## IPK2b Inositol polyphosphate multikinase beta in Arabidopsis thaliana

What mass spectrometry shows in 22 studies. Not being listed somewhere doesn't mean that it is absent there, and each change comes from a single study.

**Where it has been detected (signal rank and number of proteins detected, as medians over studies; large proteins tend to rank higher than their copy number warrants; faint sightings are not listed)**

cultured cells; rank 2100 of 5100 (2 studies, 1800 to 2400)
shoot; rank 2200 of 5300 (2 studies, 1500 to 2900)
seed; rank 2800 of 7800 (1 study)
leaf; rank 1700 of 2800 (1 study)
whole plant; rank 2400 of 4600 (4 studies, 2200 to 4800)
root; rank 3100 of 6600 (5 studies, 1800 to 4200)
seedling; rank 3000 of 5800 (5 studies, 1200 to 4200)
cell suspension culture; rank 3000 of 4800 (1 study)

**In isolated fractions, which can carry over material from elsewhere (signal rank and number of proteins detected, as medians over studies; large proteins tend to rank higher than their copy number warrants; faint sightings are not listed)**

cell suspension culture, soluble fraction; rank 1400 of 6000 (1 study)

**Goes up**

seeds of Arabidopsis thaliana accession Cvi-0 vs seeds of Arabidopsis thaliana accession Col-0; Cvi-0 vs Col-0, imbibed seeds, polysomal fraction: 2x (n=3)
seedlings of Arabidopsis thaliana Col-0; 150 mM NaCl for 2 days vs untreated, in Col-0: 1.8x (n=3)

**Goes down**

whole seedlings of Arabidopsis thaliana Col-0 grown 3 days in the dark; 72 h white light vs 0 h (etiolated): 1.9x (n=3)
whole seedlings of Arabidopsis thaliana Col-0 grown 3 days in the dark; 96 h white light vs 0 h (etiolated): 2.7x (n=3)

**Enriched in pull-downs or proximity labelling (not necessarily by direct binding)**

streptavidin pull-downs from roots of Arabidopsis thaliana seedlings fed biotin; CASP1-TurboID vs plasma membrane TurboID (SYP122): quantified only in CASP1-TurboID (n=3)